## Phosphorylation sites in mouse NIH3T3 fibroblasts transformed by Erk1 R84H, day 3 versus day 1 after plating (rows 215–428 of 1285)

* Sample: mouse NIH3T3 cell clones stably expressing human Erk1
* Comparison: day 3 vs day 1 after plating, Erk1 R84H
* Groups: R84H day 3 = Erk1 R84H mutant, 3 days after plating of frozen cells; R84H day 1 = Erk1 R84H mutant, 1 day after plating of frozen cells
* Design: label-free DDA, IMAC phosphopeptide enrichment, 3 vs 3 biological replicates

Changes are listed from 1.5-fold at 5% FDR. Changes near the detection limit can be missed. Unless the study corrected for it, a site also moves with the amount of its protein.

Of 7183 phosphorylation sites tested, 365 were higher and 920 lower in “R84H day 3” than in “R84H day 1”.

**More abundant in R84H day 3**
* Srrm2 S1557, Serine/arginine repetitive matrix protein 2 [Q8BTI8]  3.5x, 3/3 agree
* Tns2 S466, Tensin-2 [Q8CGB6]  3.4x, 3/3 agree
* Ncaph S191, Condensin complex subunit 2 [Q8C156]  3.4x, 3/3 agree
* Snx1 S188, Sorting nexin-1 [Q9WV80]  3.4x, 3/3 agree
* Psen1 T370, Presenilin-1 [P49769]  3.4x, 3/3 agree
* Rpl6 S21, Large ribosomal subunit protein eL6 [P47911]  3.4x, 3/3 agree
* Prrc2c S1242, Protein PRRC2C [Q3TLH4]  3.3x, 3/3 agree
* Rbm15 S674, RNA-binding protein 15 [Q0VBL3]  3.3x, 3/3 agree
* Zc3hav1 S324, Zinc finger CCCH-type antiviral protein 1 [Q3UPF5]  3.3x, 3/3 agree
* Gpalpp1 S104, GPALPP motifs-containing protein 1 [Q69ZC8]  3.3x, 2/2 agree
* Map4 S630, Microtubule-associated protein 4 [P27546]  3.3x, 3/3 agree
* Sec62 S335, Translocation protein SEC62 [Q8BU14]  3.3x, 2/2 agree
* Itprid2 S643, Protein ITPRID2 [Q922B9]  3.3x, 3/3 agree
* Camk2d T331, Calcium/calmodulin-dependent protein kinase type II subunit delta [Q6PHZ2]  3.3x, 3/3 agree
* Gnl1 S51, Guanine nucleotide-binding protein-like 1 [P36916]  3.3x, 3/3 agree
* Cavin1 S204 and/or S205, Caveolae-associated protein 1 [O54724]  3.3x, 3/3 agree
* Jup S665, Junction plakoglobin [Q02257]  3.2x, 3/3 agree
* Rcor1 S454, REST corepressor 1 [Q8CFE3]  3.2x, 3/3 agree
* Setd1a S1110, Histone-lysine N-methyltransferase SETD1A [E9PYH6]  3.2x, 2/2 agree
* Pgm3 S64, Phosphoacetylglucosamine mutase [Q9CYR6]  3.2x, 3/3 agree
* Atp6v0a2 S695, V-type proton ATPase 116 kDa subunit a 2 [P15920]  3.2x, 3/3 agree
* Ctnnd1 S47, Catenin delta-1 [P30999]  3.2x, 3/3 agree
* Zfand5 S48, AN1-type zinc finger protein 5 [O88878]  3.2x, 3/3 agree
* Als2 S1458, Alsin [Q920R0]  3.2x, 2/2 agree
* Srrm2 S1508, Serine/arginine repetitive matrix protein 2 [Q8BTI8]  3.2x, 3/3 agree
* Irf2bpl S637, Probable E3 ubiquitin-protein ligase IRF2BPL [Q8K3X4]  3.2x, 3/3 agree
* Kat5 S86, Histone acetyltransferase KAT5 [Q8CHK4]  3.2x, 3/3 agree
* Atg4b S383, Cysteine protease ATG4B [Q8BGE6]  3.1x, 3/3 agree
* Tjp1 S297, Tight junction protein 1 [P39447]  3.1x, 3/3 agree
* Tns3 S690, Tensin-3 [Q5SSZ5]  3.1x, 3/3 agree
* Plcd1 S460, 1-phosphatidylinositol 4,5-bisphosphate phosphodiesterase delta-1 [Q8R3B1]  3.1x, 3/3 agree
* Plekhg3 S1141, Pleckstrin homology domain-containing family G member 3 [Q4VAC9]  3.1x, 3/3 agree
* Ank2 S3786, Ankyrin-2 [Q8C8R3]  3.1x, 3/3 agree
* Ranbp3 S32, Ran-binding protein 3 [Q9CT10]  3.1x, 3/3 agree
* Ebag9 S36, Receptor-binding cancer antigen expressed on SiSo cells [Q9D0V7]  3.1x, 3/3 agree
* Mrtfb S537, Myocardin-related transcription factor B [P59759]  3.1x, 3/3 agree
* Vps50 S559, Syndetin [Q8CI71]  3.1x, 3/3 agree
* Pdcd4 S94, Programmed cell death protein 4 [Q61823]  3.1x, 3/3 agree
* Plcb3 S537, 1-phosphatidylinositol 4,5-bisphosphate phosphodiesterase beta-3 [P51432]  3x, 3/3 agree
* Srrm2 S1438, Serine/arginine repetitive matrix protein 2 [Q8BTI8]  3x, 3/3 agree
* Srrm2 T1370, Serine/arginine repetitive matrix protein 2 [Q8BTI8]  3x, 2/2 agree
* Bod1l S480, Biorientation of chromosomes in cell division protein 1-like 1 [E9Q6J5]  3x, 3/3 agree
* Map1b S989, Microtubule-associated protein 1B [P14873]  3x, 3/3 agree
* Hdac7 S398, Histone deacetylase 7 [Q8C2B3]  3x, 2/2 agree
* Tjp2 S393, Tight junction protein 2 [Q9Z0U1]  3x, 3/3 agree
* Smarcc2 S302, SWI/SNF complex subunit SMARCC2 [Q6PDG5]  3x, 3/3 agree
* Eef2k S444, Eukaryotic elongation factor 2 kinase [O08796]  3x, 3/3 agree
* Wfs1 S32, Wolframin [P56695]  3x, 3/3 agree
* Larp1 S604, La-related protein 1 [Q6ZQ58]  3x, 3/3 agree
* Sik2 S358, Serine/threonine-protein kinase SIK2 [Q8CFH6]  3x, 3/3 agree
* Smarcad1 S34, SWI/SNF-related matrix-associated actin-dependent regulator of chromatin subfamily A containing DEAD/H box 1 [Q04692]  2.9x, 3/3 agree
* Ccdc9b T146, Coiled-coil domain-containing protein 9B [A3KGF9]  2.9x, 3/3 agree
* Atrx S717, Transcriptional regulator ATRX [Q61687]  2.9x, 3/3 agree
* Eva1b T86, Protein eva-1 homolog B [Q8K2Y3]  2.9x, 3/3 agree
* Ints1 S1320, Integrator complex subunit 1 [Q6P4S8]  2.9x, 3/3 agree
* Nemf S738, Ribosome quality control complex subunit NEMF [Q8CCP0]  2.9x, 2/2 agree
* Tuba1a S287, Tubulin alpha-1A chain [P68369]  2.9x, 3/3 agree
* Rmdn3 S193, Regulator of microtubule dynamics protein 3 [Q3UJU9]  2.8x, 3/3 agree
* Foxk1 S285, Forkhead box protein K1 [P42128]  2.8x, 3/3 agree
* Irf2bp2 S438, Interferon regulatory factor 2-binding protein 2 [E9Q1P8]  2.8x, 3/3 agree
* Arhgef10 S34, Rho guanine nucleotide exchange factor 10 [Q8C033]  2.8x, 3/3 agree
* Pcyt1a S329, Choline-phosphate cytidylyltransferase A [P49586]  2.8x, 3/3 agree
* Thrap3 S211, Thyroid hormone receptor-associated protein 3 [Q569Z6]  2.8x, 3/3 agree
* Tra2a S14, Transformer-2 protein homolog alpha [Q6PFR5]  2.8x, 3/3 agree
* Rabgap1 S987, Rab GTPase-activating protein 1 [A2AWA9]  2.8x, 3/3 agree
* Map1a S2226, Microtubule-associated protein 1A [Q9QYR6]  2.7x, 3/3 agree
* Tcof1 S85, Treacle protein [O08784]  2.7x, 3/3 agree
* Srp14 S45, Signal recognition particle 14 kDa protein [P16254]  2.7x, 3/3 agree
* Cdk13 S440, Cyclin-dependent kinase 13 [Q69ZA1]  2.7x, 3/3 agree
* Osbpl3 S405, Oxysterol-binding protein-related protein 3 [Q9DBS9]  2.7x, 3/3 agree
* Yap1 S46, Transcriptional coactivator YAP1 [P46938]  2.7x, 3/3 agree
* Nucks1 S79, Nuclear ubiquitous casein and cyclin-dependent kinase substrate 1 [Q80XU3]  2.7x, 3/3 agree
* Rbm15 S670, RNA-binding protein 15 [Q0VBL3]  2.7x, 3/3 agree
* Prkce T710, Protein kinase C epsilon type [P16054]  2.7x, 2/2 agree
* Srrm2 S1372, Serine/arginine repetitive matrix protein 2 [Q8BTI8]  2.7x, 3/3 agree
* Cic S1343, Protein capicua homolog [Q924A2]  2.7x, 3/3 agree
* Tle3 S245, Transducin-like enhancer protein 3 [Q08122]  2.7x, 2/2 agree
* Pml S503, Protein PML [Q60953]  2.7x, 3/3 agree
* Jcad S693, Junctional cadherin 5-associated protein [Q5DTX6]  2.7x, 2/2 agree
* Stat5a S779, Signal transducer and activator of transcription 5A [P42230]  2.7x, 3/3 agree
* Git1 S397, ARF GTPase-activating protein GIT1 [Q68FF6]  2.7x, 3/3 agree
* Larp1 T747, La-related protein 1 [Q6ZQ58]  2.6x, 3/3 agree
* Bsg T358, Basigin [P18572]  2.6x, 3/3 agree
* Ptges3 S148, Prostaglandin E synthase 3 [Q9R0Q7]  2.6x, 3/3 agree
* Mtmr2 S6, Phosphatidylinositol-3,5-bisphosphate 3-phosphatase MTMR2 [Q9Z2D1]  2.6x, 2/2 agree
* Gpalpp1 S146, GPALPP motifs-containing protein 1 [Q69ZC8]  2.6x, 3/3 agree
* Lmna S66, Prelamin-A/C [P48678]  2.6x, 2/2 agree
* Rpap2 S217, Putative RNA polymerase II subunit B1 CTD phosphatase Rpap2 [Q8VC34]  2.6x, 3/3 agree
* Top2b S1453, DNA topoisomerase 2-beta [Q64511]  2.6x, 3/3 agree
* Mcm3 S668, DNA replication licensing factor MCM3 [P25206]  2.6x, 3/3 agree
* Pea15 S116, Astrocytic phosphoprotein PEA-15 [Q62048]  2.5x, 3/3 agree
* Map1b S561, Microtubule-associated protein 1B [P14873]  2.5x, 3/3 agree
* Htatsf1 S697, 17S U2 SnRNP complex component HTATSF1 [Q8BGC0]  2.5x, 3/3 agree
* Paxbp1 S297, PAX3- and PAX7-binding protein 1 [P58501]  2.5x, 3/3 agree
* Hirip3 S134, HIRA-interacting protein 3 [Q8BLH7]  2.5x, 3/3 agree
* Nipbl S2666, Nipped-B-like protein [Q6KCD5]  2.5x, 3/3 agree
* Bud13 S200, BUD13 homolog [Q8R149]  2.5x, 3/3 agree
* Thrap3 S860, Thyroid hormone receptor-associated protein 3 [Q569Z6]  2.5x, 3/3 agree
* Prune2 S1022, Protein prune homolog 2 [Q52KR3]  2.5x, 3/3 agree
* Iqsec1 S510, IQ motif and SEC7 domain-containing protein 1 [Q8R0S2]  2.5x, 3/3 agree
* Sox9 T236, Transcription factor SOX-9 [Q04887]  2.5x, 3/3 agree
* Eif5b S108, Eukaryotic translation initiation factor 5B [Q05D44]  2.5x, 3/3 agree
* Pfkl S775, ATP-dependent 6-phosphofructokinase, liver type [P12382]  2.5x, 3/3 agree
* Bod1l S2920, Biorientation of chromosomes in cell division protein 1-like 1 [E9Q6J5]  2.4x, 2/2 agree
* Cdk13 S438, Cyclin-dependent kinase 13 [Q69ZA1]  2.4x, 3/3 agree
* Cit S479, Citron Rho-interacting kinase [P49025]  2.4x, 3/3 agree
* Dlc1 S89, Rho GTPase-activating protein 7 [Q9R0Z9]  2.4x, 3/3 agree

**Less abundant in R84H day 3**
* Pxn S83, Paxillin [Q8VI36]  7x, 2/2 agree
* Samhd1 T634, Deoxynucleoside triphosphate triphosphohydrolase SAMHD1 [Q60710]  7x, 3/3 agree
* Incenp S273, Inner centromere protein [Q9WU62]  7x, 3/3 agree
* Pakap T215, PALM2-AKAP2 fusion protein [O54931]  7x, 2/2 agree
* Rps6ka4 S745, Ribosomal protein S6 kinase alpha-4 [Q9Z2B9]  7x, 3/3 agree
* Msl1 S127, Male-specific lethal 1 homolog [Q6PDM1]  6.9x, 2/2 agree
* Peak1 T1154, Inactive tyrosine-protein kinase PEAK1 [Q69Z38]  6.9x, 3/3 agree
* Dock7 S888, Dedicator of cytokinesis protein 7 [Q8R1A4]  6.9x, 3/3 agree
* Dbnl T299, Drebrin-like protein [Q62418]  6.8x, 2/2 agree
* Mtdh S565, Protein LYRIC [Q80WJ7]  6.8x, 3/3 agree
* Ncoa3 S847, Nuclear receptor coactivator 3 [O09000]  6.8x, 3/3 agree
* Ankrd17 S2401, Ankyrin repeat domain-containing protein 17 [Q99NH0]  6.7x, 3/3 agree
* Rab11fip5 S188, Rab11 family-interacting protein 5 [Q8R361]  6.7x, 3/3 agree
* Dock7 S440, Dedicator of cytokinesis protein 7 [Q8R1A4]  6.7x, 3/3 agree
* Epha2 S893, Ephrin type-A receptor 2 [Q03145]  6.6x, 3/3 agree
* Farp2 S375, FERM, ARHGEF and pleckstrin domain-containing protein 2 [Q91VS8]  6.6x, 3/3 agree
* Npm1 S216, Nucleophosmin [Q61937]  6.6x, 3/3 agree
* Npm1 T217, Nucleophosmin [Q61937]  6.6x, 3/3 agree
* Mlf1 S34, Myeloid leukemia factor 1 [Q9QWV4]  6.6x, 2/2 agree
* Taok2 S480, Serine/threonine-protein kinase TAO2 [Q6ZQ29]  6.5x, 2/2 agree
* Capzb S263, F-actin-capping protein subunit beta [P47757]  6.5x, 2/2 agree
* Huwe1 S3127, E3 ubiquitin-protein ligase HUWE1 [Q7TMY8]  6.5x, 3/3 agree
* Bod1l S795, Biorientation of chromosomes in cell division protein 1-like 1 [E9Q6J5]  6.5x, 3/3 agree
* Rrm2 S20, Ribonucleoside-diphosphate reductase subunit M2 [P11157]  6.5x, 3/3 agree
* Mark3 S469, MAP/microtubule affinity-regulating kinase 3 [Q03141]  6.5x, 3/3 agree
* Bag3 S270, BAG family molecular chaperone regulator 3 [Q9JLV1]  6.5x, 3/3 agree
* Irf2bpl S69, Probable E3 ubiquitin-protein ligase IRF2BPL [Q8K3X4]  6.5x, 2/2 agree
* Mki67 S1587, Proliferation marker protein Ki-67 [E9PVX6]  6.4x, 2/2 agree
* Pdap1 S178, 28 kDa heat- and acid-stable phosphoprotein [Q3UHX2]  6.4x, 3/3 agree
* Efhd2 S74, EF-hand domain-containing protein D2 [Q9D8Y0]  6.4x, 2/2 agree
* Eif4b S283, Eukaryotic translation initiation factor 4B [Q8BGD9]  6.4x, 2/2 agree
* Ncl T99, Nucleolin [P09405]  6.4x, 3/3 agree
* Syn1 S568, Synapsin-1 [O88935]  6.4x, 2/2 agree
* Map1a T2182, Microtubule-associated protein 1A [Q9QYR6]  6.3x, 3/3 agree
* Cenpe S2383, Centromere-associated protein E [Q6RT24]  6.3x, 3/3 agree
* Dclk1 S352, Serine/threonine-protein kinase DCLK1 [Q9JLM8]  6.3x, 3/3 agree
* Afap1 S549, Actin filament-associated protein 1 [Q80YS6]  6.2x, 2/2 agree
* Mast4 S1368, Microtubule-associated serine/threonine-protein kinase 4 [Q811L6]  6.2x, 3/3 agree
* Kif20a S527, Kinesin-like protein KIF20A [P97329]  6.2x, 3/3 agree
* Cavin1 S302, Caveolae-associated protein 1 [O54724]  6.2x, 3/3 agree
* Tjp2 S430, Tight junction protein 2 [Q9Z0U1]  6.2x, 2/2 agree
* Csnk1d S382, Casein kinase I isoform delta [Q9DC28]  6.2x, 3/3 agree
* Bin1 S332, Myc box-dependent-interacting protein 1 [O08539]  6.1x, 3/3 agree
* Abi1 S231, Abl interactor 1 [Q8CBW3]  6.1x, 2/2 agree
* Cavin2 S241, Caveolae-associated protein 2 [Q63918]  6.1x, 3/3 agree
* Myo18a S140, Unconventional myosin-XVIIIa [Q9JMH9]  6.1x, 2/2 agree
* Kif1c S1031, Kinesin-like protein KIF1C [O35071]  6.1x, 2/2 agree
* Mki67 S1000, Proliferation marker protein Ki-67 [E9PVX6]  6.1x, 2/2 agree
* Ncam1 S1005, Neural cell adhesion molecule 1 [P13595]  6.1x, 2/2 agree
* Champ1 T593, Chromosome alignment-maintaining phosphoprotein 1 [Q8K327]  6x, 2/2 agree
* Tex264 S243, Testis-expressed protein 264 homolog [E9Q137]  6x, 2/2 agree
* Foxm1 S635, Forkhead box protein M1 [O08696]  6x, 3/3 agree
* Cobll1 S396, Cordon-bleu protein-like 1 [Q3UMF0]  6x, 3/3 agree
* Sh3d19 S368, SH3 domain-containing protein 19 [Q91X43]  5.9x, 3/3 agree
* Ppp2r5a S42, Serine/threonine-protein phosphatase 2A 56 kDa regulatory subunit alpha isoform [Q6PD03]  5.9x, 2/2 agree
* Foxk2 S419, Forkhead box protein K2 [Q3UCQ1]  5.9x, 2/2 agree
* Mtmr10 S603, Myotubularin-related protein 10 [Q7TPM9]  5.9x, 3/3 agree
* Dnmt1 S125, DNA (cytosine-5)-methyltransferase 1 [P13864]  5.9x, 3/3 agree
* Clspn S1265, Claspin [Q80YR7]  5.9x, 3/3 agree
* Lmna T3, Prelamin-A/C [P48678]  5.9x, 3/3 agree
* Mcm4 S119, DNA replication licensing factor MCM4 [P49717]  5.9x, 3/3 agree
* Gtse1 S398, G2 and S phase-expressed protein 1 [Q8R080]  5.9x, 2/2 agree
* Ppfibp1 S484, Liprin-beta-1 [Q8C8U0]  5.9x, 3/3 agree
* Hnrnpm S527, Heterogeneous nuclear ribonucleoprotein M [Q9D0E1]  5.9x, 3/3 agree
* Shc1 S139, SHC-transforming protein 1 [P98083]  5.9x, 2/2 agree
* Plekho2 S403, Pleckstrin homology domain-containing family O member 2 [Q8K124]  5.8x, 3/3 agree
* Arhgap21 S1848, Rho GTPase-activating protein 21 [Q6DFV3]  5.8x, 2/2 agree
* Synpo S118, Synaptopodin [Q8CC35]  5.8x, 2/2 agree
* Ptpn14 S646, Tyrosine-protein phosphatase non-receptor type 14 [Q62130]  5.8x, 3/3 agree
* Aff4 S831, AF4/FMR2 family member 4 [Q9ESC8]  5.7x, 2/2 agree
* Epb41l2 S86, Band 4.1-like protein 2 [O70318]  5.7x, 3/3 agree
* Ctdspl2 S13, CTD small phosphatase-like protein 2 [Q8BG15]  5.6x, 3/3 agree
* Obi1 S715, ORC ubiquitin ligase 1 [Q8K2Y0]  5.6x, 3/3 agree
* Dock7 S1422, Dedicator of cytokinesis protein 7 [Q8R1A4]  5.6x, 2/2 agree
* Flnc S2237, Filamin-C [Q8VHX6]  5.6x, 2/2 agree
* Marcks S160, Myristoylated alanine-rich C-kinase substrate [P26645]  5.6x, 3/3 agree
* Exoc1 S470, Exocyst complex component 1 [Q8R3S6]  5.6x, 3/3 agree
* Eps8 S684, Epidermal growth factor receptor kinase substrate 8 [Q08509]  5.6x, 3/3 agree
* Adgrl2 S1437, Adhesion G protein-coupled receptor L2 [Q8JZZ7]  5.6x, 3/3 agree
* Esyt2 S663, Extended synaptotagmin-2 [Q3TZZ7]  5.6x, 2/2 agree
* Cobll1 T183, Cordon-bleu protein-like 1 [Q3UMF0]  5.6x, 2/2 agree
* Cep170 S463, Centrosomal protein of 170 kDa [Q6A065]  5.6x, 3/3 agree
* Ufd1 S299, Ubiquitin recognition factor in ER-associated degradation protein 1 [P70362]  5.6x, 2/2 agree
* Mta2 T534, Metastasis-associated protein MTA2 [Q9R190]  5.6x, 3/3 agree
* Clasp1 S600, CLIP-associating protein 1 [Q80TV8]  5.5x, 2/2 agree
* Rsl1d1 S326, Ribosomal L1 domain-containing protein 1 [Q8BVY0]  5.5x, 2/2 agree
* Smtn S798, Smoothelin [Q921U8]  5.5x, 2/2 agree
* Sipa1l1 S288, Signal-induced proliferation-associated 1-like protein 1 [Q8C0T5]  5.5x, 3/3 agree
* Baiap2l1 S421, BAR/IMD domain-containing adapter protein 2-like 1 [Q9DBJ3]  5.5x, 2/2 agree
* Zc3h11a S132, Zinc finger CCCH domain-containing protein 11A [Q6NZF1]  5.5x, 3/3 agree
* Baiap2 T361, BAR/IMD domain-containing adapter protein 2 [Q8BKX1]  5.5x, 3/3 agree
* Foxk1 S427, Forkhead box protein K1 [P42128]  5.5x, 2/2 agree
* Tmcc3 S216, Transmembrane and coiled-coil domain protein 3 [Q8R310]  5.4x, 3/3 agree
* Ddx3x S594, ATP-dependent RNA helicase DDX3X [Q62167]  5.4x, 3/3 agree
* Mki67 T1175, Proliferation marker protein Ki-67 [E9PVX6]  5.4x, 2/2 agree
* Klc2 S575, Kinesin light chain 2 [O88448]  5.4x, 3/3 agree
* Ccdc88a S1417, Girdin [Q5SNZ0]  5.3x, 3/3 agree
* Ccny S66, Cyclin-Y [Q8BGU5]  5.3x, 3/3 agree
* Pdlim2 S205, PDZ and LIM domain protein 2 [Q8R1G6]  5.3x, 3/3 agree
* Nolc1 T212, Nucleolar and coiled-body phosphoprotein 1 [E9Q5C9]  5.3x, 3/3 agree
* Exoc7 S250, Exocyst complex component 7 [O35250]  5.3x, 2/2 agree
* Lrch3 S625, DISP complex protein LRCH3 [Q8BVU0]  5.3x, 3/3 agree
* Cavin2 S296, Caveolae-associated protein 2 [Q63918]  5.3x, 3/3 agree
* Sugp1 S134, SURP and G-patch domain-containing protein 1 [Q8CH02]  5.3x, 3/3 agree
* Hells S486, Lymphocyte-specific helicase [Q60848]  5.3x, 2/2 agree
* Nde1 S282, Nuclear distribution protein nudE homolog 1 [Q9CZA6]  5.3x, 3/3 agree
* Baiap2 S367, BAR/IMD domain-containing adapter protein 2 [Q8BKX1]  5.3x, 2/2 agree